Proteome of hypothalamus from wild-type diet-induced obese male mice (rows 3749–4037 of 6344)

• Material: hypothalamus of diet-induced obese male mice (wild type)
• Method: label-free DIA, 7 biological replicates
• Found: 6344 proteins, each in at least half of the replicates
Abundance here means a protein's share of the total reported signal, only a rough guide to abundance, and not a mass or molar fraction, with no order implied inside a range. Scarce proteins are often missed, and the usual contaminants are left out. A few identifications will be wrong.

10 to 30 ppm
gene name	accession	name
Aadac	Q99PG0	Arylacetamide deacetylase
Aasdhppt	Q9CQF6	L-aminoadipate-semialdehyde dehydrogenase-phosphopantetheinyl transferase
Abcb1a	P21447	ATP-dependent translocase ABCB1
Abcf1	Q6P542	ATP-binding cassette sub-family F member 1
Ablim3	Q69ZX8	Actin-binding LIM protein 3
Adarb1	Q91ZS8	Double-stranded RNA-specific editase 1
Adprs	Q8CG72	ADP-ribosylhydrolase ARH3
Aftph	Q80WT5	Aftiphilin
Agt	P11859	Angiotensinogen
Akap9	E9QQ10	Isoform of Q70FJ1, PACT_coil_coil domain-containing protein
Amigo1	Q80ZD8	Amphoterin-induced protein 1
Anapc5	Q8BTZ4	Anaphase-promoting complex subunit 5
Ankib1	Q6ZPS6	Ankyrin repeat and IBR domain-containing protein 1
Ap3s2	Q8BSZ2	AP-3 complex subunit sigma-2
Api5	O35841	Apoptosis inhibitor 5
Arap1	Q4LDD4	Arf-GAP with Rho-GAP domain, ANK repeat and PH domain-containing protein 1
Arl2bp	Q9D385	ADP-ribosylation factor-like protein 2-binding protein
Arrb2	Q91YI4	Beta-arrestin-2
Aspscr1	Q8VBT9	Tether containing UBX domain for GLUT4
B3glct	Q8BHT6	Beta-1,3-glucosyltransferase
Bag4	Q8CI61	BAG family molecular chaperone regulator 4
Bcr	Q6PAJ1	Breakpoint cluster region protein
Bicd2	Q921C5	Protein bicaudal D homolog 2
Bltp3b	A2RSJ4	Bridge-like lipid transfer protein family member 3B
Bnip1	Q6QD59	Vesicle transport protein SEC20
Btbd8	D3YUB6	BTB/POZ domain-containing protein 8
C1qb	P14106	Complement C1q subcomponent subunit B
Cacng8	Q8VHW2	Voltage-dependent calcium channel gamma-8 subunit
Calcoco1	Q8CGU1	Calcium-binding and coiled-coil domain-containing protein 1
Carm1	Q9WVG6	Histone-arginine methyltransferase CARM1
Casq2	O09161	Calsequestrin-2
Cbr2	P08074	Carbonyl reductase [NADPH] 2
Cc2d1b	Q8BRN9	Coiled-coil and C2 domain-containing protein 1B
Ccdc51	Q3URS9	Mitochondrial potassium channel
Ccdc88a	Q5SNZ0	Girdin
Ccdc90b	Q8C3X2	Coiled-coil domain-containing protein 90B, mitochondrial
Ccdc91	Q9D8L5	Coiled-coil domain-containing protein 91
Ccsap	Q8QZT2	Centriole, cilia and spindle-associated protein
Cd151	O35566	CD151 antigen
Cd2ap	Q9JLQ0	CD2-associated protein
Cd38	P56528	ADP-ribosyl cyclase/cyclic ADP-ribose hydrolase 1
Cdipt	Q8VDP6	CDP-diacylglycerol--inositol 3-phosphatidyltransferase
Cdkl5	Q3UTQ8	Cyclin-dependent kinase-like 5
Cgn	A0A5F8MPT6	Isoform of P59242, Myosin_tail_1 domain-containing protein
Chchd5	Q9CQP3	Coiled-coil-helix-coiled-coil-helix domain-containing protein 5
Cirbp	P60824	Cold-inducible RNA-binding protein
Cisd3	B1AR13	CDGSH iron-sulfur domain-containing protein 3, mitochondrial
Ckap4	Q8BMK4	Cytoskeleton-associated protein 4
Cmc2	Q8K199	COX assembly mitochondrial protein 2 homolog
Cnot4	Q8BT14	CCR4-NOT transcription complex subunit 4
Cntn4	Q69Z26	Contactin-4
Cntn6	Q9JMB8	Contactin-6
Cntnap4	Q99P47	Contactin-associated protein-like 4
Cog2	Q921L5	Conserved oligomeric Golgi complex subunit 2
Cpeb2	Q812E0	Cytoplasmic polyadenylation element-binding protein 2
Cps1	Q8C196	Carbamoyl-phosphate synthase [ammonia], mitochondrial
Csmd2	V9GX34	CUB and Sushi multiple domains 2
Ctc1	Q5SUQ9	CST complex subunit CTC1
Ctcf	Q61164	Transcriptional repressor CTCF
Ctif	Q6PEE2	CBP80/20-dependent translation initiation factor
Cuedc2	Q9CXX9	CUE domain-containing protein 2
Cutc	Q9D8X1	Copper homeostasis protein cutC homolog
D430041D05Rik	A0A2R8VHF1	Isoform of A0A2R8VKG2, RIKEN cDNA D430041D05 gene
Dad1	P61804	Dolichyl-diphosphooligosaccharide--protein glycosyltransferase subunit DAD1
Ddx19b	Q8BZY3	RNA helicase
Degs1	O09005	Sphingolipid delta(4)-desaturase DES1
Dek	Q7TNV0	Protein DEK
Dennd1a	Q8K382	DENN domain-containing protein 1A
Dennd4b	Q3U1Y4	DENN domain-containing protein 4B
Dhrs7b	Q99J47	Dehydrogenase/reductase SDR family member 7B
Dnajc16	Q80TN4	DnaJ homolog subfamily C member 16
Dnajc5	P60904	DnaJ homolog subfamily C member 5
Dnajc8	Q6NZB0	DnaJ homolog subfamily C member 8
Dnmt1	P13864	DNA (cytosine-5)-methyltransferase 1
Ece1	Q4PZA2	Endothelin-converting enzyme 1
Edc4	Q3UJB9	Enhancer of mRNA-decapping protein 4
Eif1	P48024	Eukaryotic translation initiation factor 1
Eif3j1/Eif3j2	Q3UGC7	Eukaryotic translation initiation factor 3 subunit J-A
Elavl4	Q61701	ELAV-like protein 4
Elp4	Q9ER73	Elongator complex protein 4
Elp6	Q8BK75	Elongator complex protein 6
Entpd3	Q8BFW6	Ectonucleoside triphosphate diphosphohydrolase 3
Erap1	Q9EQH2	Endoplasmic reticulum aminopeptidase 1
Exoc8	Q6PGF7	Exocyst complex component 8
Fam171b	Q14CH0	Protein FAM171B
Fam234a	Q8C0Z1	Protein FAM234A
Fbxo21	Q8VDH1	F-box only protein 21
Fbxo3	Q9DC63	F-box only protein 3
Fkbpl	O35450	FK506-binding protein-like
Frmd5	Q6P5H6	FERM domain-containing protein 5
Fto	Q8BGW1	Alpha-ketoglutarate-dependent dioxygenase FTO
Galnt2	Q6PB93	Polypeptide N-acetylgalactosaminyltransferase 2
Gbf1	Q6DFZ1	Golgi-specific brefeldin A-resistance guanine nucleotide exchange factor 1
Gemin4	Q6P6L6	Gem (Nuclear organelle) associated protein 4
Git2	Q9JLQ2	ARF GTPase-activating protein GIT2
Gls2	Q571F8	Glutaminase liver isoform, mitochondrial
Gmppa	Q922H4	Mannose-1-phosphate guanylyltransferase regulatory subunit alpha
Gmpr	Q9DCZ1	GMP reductase 1
Gmpr2	Q99L27	GMP reductase 2
Golm2	Q6P2L7	Protein GOLM2
Gosr1	O88630	Golgi SNAP receptor complex member 1
Gpc3	Q8CFZ4	Glypican-3
Gpr151	Q7TSN6	G-protein coupled receptor 151 protein
Gpr162	Q3UN16	Probable G-protein coupled receptor 162
Gramd1b	Q80TI0	Protein Aster-B
Gramd4	Q8CB44	GRAM domain-containing protein 4
Grcc10	O35127	Protein C10
Grik3	B1AS29	Glutamate receptor ionotropic, kainate 3
Grin2d	Q03391	Glutamate receptor ionotropic, NMDA 2D
Grn	P28798	Progranulin
Gsk3a	Q2NL51	Glycogen synthase kinase-3 alpha
H2-D1	P01899	H-2 class I histocompatibility antigen, D-B alpha chain
Hcn4	O70507	Potassium/sodium hyperpolarization-activated cyclic nucleotide-gated channel 4
Hdac2	P70288	Histone deacetylase 2
Hdgfl3	Q9JMG7	Hepatoma-derived growth factor-related protein 3
Hectd1	Q69ZR2	E3 ubiquitin-protein ligase HECTD1
Hmgcs2	P54869	Hydroxymethylglutaryl-CoA synthase, mitochondrial
Hspa13	Q8BM72	Heat shock 70 kDa protein 13
Htatip2	Q9Z2G9	Protein HTATIP2
Htatsf1	Q8BGC0	17S U2 SnRNP complex component HTATSF1
Inpp5e	Q9JII1	Phosphatidylinositol polyphosphate 5-phosphatase type IV
Irf2bp2	E9Q1P8	Interferon regulatory factor 2-binding protein 2
Irgm1	Q60766	Immunity-related GTPase family M protein 1
Itga1	Q3V3R4	Integrin alpha-1
Itga6	Q61739	Integrin alpha-6
Jph3	Q9ET77	Junctophilin-3
Jup	Q02257	Junction plakoglobin
Kctd10	Q922M3	BTB/POZ domain-containing adapter for CUL3-mediated RhoA degradation protein 3
Kif5a	P33175	Kinesin heavy chain isoform 5A
Klc4	Q9DBS5	Kinesin light chain 4
Lage3	Q9CR70	EKC/KEOPS complex subunit Lage3
Larp7	Q05CL8	La-related protein 7
Ldhd	Q7TNG8	Probable D-lactate dehydrogenase, mitochondrial
Lgi4	Q8K1S1	Leucine-rich repeat LGI family member 4
Lhpp	Q9D7I5	Phospholysine phosphohistidine inorganic pyrophosphate phosphatase
Lims1	Q99JW4	LIM and senescent cell antigen-like-containing domain protein 1
Lingo2	Q3URE9	Leucine-rich repeat and immunoglobulin-like domain-containing nogo receptor-interacting protein 2
Lrrtm1	Q8K377	Leucine-rich repeat transmembrane neuronal protein 1
Lsm6	P62313	U6 snRNA-associated Sm-like protein LSm6
Lss	Q8BLN5	Lanosterol synthase
Luzp2	Q8BGY3	Leucine zipper protein 2
Man1a2	P39098	Mannosyl-oligosaccharide 1,2-alpha-mannosidase IB
Map3k10	Q66L42	Mitogen-activated protein kinase kinase kinase 10
Mark3	Q03141	MAP/microtubule affinity-regulating kinase 3
Mcf2l	E9PXE2	Isoform of Q64096, Guanine nucleotide exchange factor DBS
Mgst1	Q91VS7	Microsomal glutathione S-transferase 1
Mipep	A6H611	Mitochondrial intermediate peptidase
Mms19	Q9D071	MMS19 nucleotide excision repair protein homolog
Morf4l1	P60762	Mortality factor 4-like protein 1
Mrpl13	Q9D1P0	Large ribosomal subunit protein uL13m
Mrpl18	Q9CQL5	Large ribosomal subunit protein uL18m
Mrpl32	Q9DCI9	Large ribosomal subunit protein bL32m
Mrpl33	Q9CQP0	Large ribosomal subunit protein bL33m
Mrpl46	Q9EQI8	Large ribosomal subunit protein mL46
Mrpl49	Q9CQ40	Large ribosomal subunit protein mL49
Mrs2	Q5NCE8	Magnesium transporter MRS2 homolog, mitochondrial
Mtap	Q9CQ65	S-methyl-5'-thioadenosine phosphorylase
Mtmr7	Q9Z2C9	Phosphatidylinositol-3-phosphate phosphatase MTMR7
Myh11	A0A2R8VHF9	Isoform of O08638, Myosin-11
Nat14	Q8BVG8	Probable N-acetyltransferase 14
Ncbp1	Q3UYV9	Nuclear cap-binding protein subunit 1
Ncoa7	Q6DFV7	Nuclear receptor coactivator 7
Ndufaf5	A2APY7	Arginine-hydroxylase NDUFAF5, mitochondrial
Ndufaf7	Q9CWG8	Protein arginine methyltransferase NDUFAF7, mitochondrial
Ndufb10	Q9DCS9	NADH dehydrogenase [ubiquinone] 1 beta subcomplex subunit 10
Nectin1	Q9JKF6	Nectin-1
Nrbf2	Q8VCQ3	Nuclear receptor-binding factor 2
Nrbp1	D3YUV1	Isoform of Q99J45, Protein kinase domain-containing protein
Nrn1	Q8CFV4	Neuritin
Nsg2	P47759	Neuronal vesicle trafficking-associated protein 2
Nucb2	P81117	Nucleobindin-2
Nup155	Q99P88	Nuclear pore complex protein Nup155
Nup88	Q8CEC0	Nuclear pore complex protein Nup88
Nup93	Q8BJ71	Nuclear pore complex protein Nup93
Odr4	Q4PJX1	Protein odr-4 homolog
Ogfr	Q99PG2	Opioid growth factor receptor
P33monox	Q9DBN4	Putative monooxygenase p33MONOX
Padi2	Q08642	Protein-arginine deiminase type-2
Papss1	Q60967	Bifunctional 3'-phosphoadenosine 5'-phosphosulfate synthase 1
Pcif1	P59114	mRNA (2'-O-methyladenosine-N(6)-)-methyltransferase
Pdlim4	P70271	PDZ and LIM domain protein 4
Pdyn	O35852	Isoform of O35417, Alpha-neoendorphin
Pex2	P55098	Peroxisome biogenesis factor 2
Pfkfb2	B2Z893	Isoform of P70265, 6-phosphofructo-2-kinase
Phax	Q9JJT9	Phosphorylated adapter RNA export protein
Phldb1	Q6PDH0	Pleckstrin homology-like domain family B member 1
Pir	Q9D711	Pirin
Pla2g7	Q60963	Platelet-activating factor acetylhydrolase
Plcb3	P51432	1-phosphatidylinositol 4,5-bisphosphate phosphodiesterase beta-3
Plekha1	Q8BUL6	Pleckstrin homology domain-containing family A member 1
Plpp6	Q9D4F2	Polyisoprenoid diphosphate/phosphate phosphohydrolase PLPP6
Plppr4	Q7TME0	Phospholipid phosphatase-related protein type 4
Pnkd	Q69ZP3	Probable thioesterase PNKD
Pnmal2	G3X9N3	PNMA-like 2
Pnpla6	Q3TRM4	Patatin-like phospholipase domain-containing protein 6
Ppp1r11	Q8K1L5	E3 ubiquitin-protein ligase PPP1R11
Ppp1r16a	Q923M0	Protein phosphatase 1 regulatory subunit 16A
Ppp1r3f	Q9JIG4	Protein phosphatase 1 regulatory subunit 3F
Ppp2r2c	Q8BG02	Serine/threonine-protein phosphatase 2A 55 kDa regulatory subunit B gamma isoform
Ppp2r2d	Q925E7	Serine/threonine-protein phosphatase 2A 55 kDa regulatory subunit B delta isoform
Ppp3cc	P48455	Serine/threonine-protein phosphatase 2B catalytic subunit gamma isoform
Ppp6r1	Q7TSI3	Serine/threonine-protein phosphatase 6 regulatory subunit 1
Prmt9	Q3U3W5	Protein arginine N-methyltransferase 9
Prorsd1	Q9D820	Prolyl-tRNA synthetase associated domain-containing protein 1
Prrc1	Q3UPH1	Protein PRRC1
Ptar1	A0A494B9V8	Protein prenyltransferase alpha subunit repeat-containing 1
Ptpn23	Q6PB44	Tyrosine-protein phosphatase non-receptor type 23
Ptprs	B0V2N1	Receptor-type tyrosine-protein phosphatase S
Qrich1	Q3UA37	Transcriptional regulator QRICH1
Rab24	P35290	Ras-related protein Rab-24
Rab26/Rab37	Q504M8	Ras-related protein Rab-26
Ranbp2	Q9ERU9	E3 SUMO-protein ligase RanBP2
Rbm12	Q8R4X3	RNA-binding protein 12
Rbm22	Q8BHS3	Pre-mRNA-splicing factor RBM22
Rbm3	O89086	RNA-binding protein 3
Rpl36a	P83882	Large ribosomal subunit protein eL42
Rps6ka2	Q9WUT3	Ribosomal protein S6 kinase alpha-2
Rptor	Q8K4Q0	Regulatory-associated protein of mTOR
Rsu1	Q9D031	Isoform of Q01730, Ras suppressor protein 1
Rtn4ip1	A0A0R4J0S3	Isoform of Q924D0, Reticulon-4-interacting protein 1, mitochondrial
Rufy1	Q8BIJ7	RUN and FYVE domain-containing protein 1
Rwdd4	Q9CPR1	RWD domain-containing protein 4
Ryr2	E9Q401	Ryanodine receptor 2
Sars2	Q9JJL8	Serine--tRNA ligase, mitochondrial
Scaf4	Q7TSH6	SR-related and CTD-associated factor 4
Sdc3	Q64519	Syndecan-3
Sec24c	A0A286YDI8	Isoform of G3X972, Sec24-related gene family, member C (S. cerevisiae)
Selenbp2	A0A0R4J135	Isoform of Q63836, Selenium-binding protein 2
Sgpp1	Q9JI99	Sphingosine-1-phosphate phosphatase 1
Sh3gl1	Q62419	Endophilin-A2
Shisa4	Q8CA71	Protein shisa-4
Slc12a6	A2AGJ9	Isoform of Q924N4, Solute carrier family 12 member 6
Slc12a9	Q99MR3	Solute carrier family 12 member 9
Slc25a42	Q8R0Y8	Mitochondrial coenzyme A transporter SLC25A42
Slc25a44	Q8BGF9	Solute carrier family 25 member 44
Slc27a2	O35488	Long-chain fatty acid transport protein 2
Slc35b1	P97858	Solute carrier family 35 member B1
Slc35g2	D3YVE8	Solute carrier family 35 member G2
Smarce1	O54941	SWI/SNF-related matrix-associated actin-dependent regulator of chromatin subfamily E member 1
Smc3	Q9CW03	Structural maintenance of chromosomes protein 3
Smpd4	Q6ZPR5	Sphingomyelin phosphodiesterase 4
Snrpb2	Q9CQI7	U2 small nuclear ribonucleoprotein B''
Snx33	Q4VAA7	Sorting nexin-33
Spart	Q8R1X6	Spartin
Spcs2	Q9CYN2	Signal peptidase complex subunit 2
Spock2	Q9ER58	Testican-2
Ssbp1	Q9CYR0	Single-stranded DNA-binding protein, mitochondrial
St8sia3	Q64689	Alpha-N-acetylneuraminate alpha-2,8-sialyltransferase ST8SIA3
Stoml2	Q99JB2	Stomatin-like protein 2, mitochondrial
Stxbp5	Q8K400	Syntaxin-binding protein 5
Svop	Q8BFT9	Synaptic vesicle 2-related protein
Syt13	Q9EQT6	Synaptotagmin-13
Syt17	Q920M7	Synaptotagmin-17
Sytl4	Q9R0Q1	Synaptotagmin-like protein 4
Tab1	Q8CF89	TGF-beta-activated kinase 1 and MAP3K7-binding protein 1
Tacc1	Q6Y685	Transforming acidic coiled-coil-containing protein 1
Tcea1	P10711	Transcription elongation factor A protein 1
Tenm1	Q9WTS4	Teneurin-1
Tex2	Q6ZPJ0	Testis-expressed protein 2
Thra	P63058	Thyroid hormone receptor alpha
Tkfc	Q8VC30	Triokinase/FMN cyclase
Tmed5	Q9CXE7	Transmembrane emp24 domain-containing protein 5
Tnfaip8l3	Q3TBL6	Tumor necrosis factor alpha-induced protein 8-like protein 3
Tns1	A0A087WQM0	Isoform of E9Q0S6, Tensin 1
Top2b	Q64511	DNA topoisomerase 2-beta
Tor1a	Q9ER39	Torsin-1A
Tram1	Q91V04	Translocating chain-associated membrane protein 1
Ttc3	O88196	E3 ubiquitin-protein ligase TTC3
Ubash3b	Q8BGG7	Ubiquitin-associated and SH3 domain-containing protein B
Ubqln4	Q99NB8	Ubiquilin-4
Uggt1	Q6P5E4	UDP-glucose:glycoprotein glucosyltransferase 1
Umps	P13439	Uridine 5'-monophosphate synthase
Uprt	B1AVZ0	Uracil phosphoribosyltransferase homolog
Use1	Q9CQ56	Vesicle transport protein USE1
Usp32	F8VPZ3	Ubiquitin carboxyl-terminal hydrolase 32
Usp4	P35123	Ubiquitin carboxyl-terminal hydrolase 4
Vasp	P70460	Vasodilator-stimulated phosphoprotein
Vma22	Q8VE99	Vacuolar ATPase assembly protein VMA22
Vps36	Q91XD6	Vacuolar protein-sorting-associated protein 36
Vps41	Q5KU39	Vacuolar protein sorting-associated protein 41 homolog
Wasf3	Q8VHI6	Actin-binding protein WASF3
Wipf2	Q6PEV3	WAS/WASL-interacting protein family member 2
Wnk3	Q80XP9	Serine/threonine-protein kinase WNK3
Xiap	Q60989	E3 ubiquitin-protein ligase XIAP
Yars2	Q8BYL4	Tyrosine--tRNA ligase, mitochondrial
Ybx3	Q9JKB3	Y-box-binding protein 3
Yeats4	Q9CR11	YEATS domain-containing protein 4
Zbed5	B2RPU8	DUF4371 domain-containing protein
Zfpl1	Q9DB43	Zinc finger protein-like 1